## CKAP4 (Cytoskeleton associated protein 4), Cavia porcellus [A0A286XJA8]

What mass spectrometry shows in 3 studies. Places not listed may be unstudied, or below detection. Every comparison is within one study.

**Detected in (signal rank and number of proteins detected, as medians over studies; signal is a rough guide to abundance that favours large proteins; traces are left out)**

- sclera | #82 of 6100 (1 study)
- choroid | #370 of 6700 (1 study)
- cochlea | #240 of 1300 (1 study)
- retina | #580 of 6600 (1 study)

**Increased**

- left ventricle free wall of guinea pig hearts; aortic constriction plus isoproterenol heart failure vs sham control: 1.6-fold (n=4)